**NCU01549 HOOK N-terminal domain-containing protein in Neurospora crassa [Q1K4Y5]**

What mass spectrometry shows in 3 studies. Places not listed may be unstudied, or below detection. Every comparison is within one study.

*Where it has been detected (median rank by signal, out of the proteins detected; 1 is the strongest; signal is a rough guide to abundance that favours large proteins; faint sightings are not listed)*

* mycelium — #1100 of 3600 (1 study)
* cultured cells — #1500 of 3200 (2 studies, 1400 to 1500)
* conidia — #2400 of 3600 (1 study)